Chlamydomonas reinhardtii CHLRE_12g485800v5, AAA+ ATPase domain-containing protein

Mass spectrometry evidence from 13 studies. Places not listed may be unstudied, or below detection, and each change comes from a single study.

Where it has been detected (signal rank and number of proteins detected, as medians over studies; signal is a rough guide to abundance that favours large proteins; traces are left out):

cultured cells; no. 110 of 2600 (11 studies, middle half 80 to 250)

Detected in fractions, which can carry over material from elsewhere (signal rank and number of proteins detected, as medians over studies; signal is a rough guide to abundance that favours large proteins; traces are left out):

cultured cells, membranes; no. 43 of 1800 (1 study)
cultured cells, thylakoids; no. 74 of 2200 (1 study)
thylakoids, BN-PAGE gel region; no. 48 of 820 (1 study)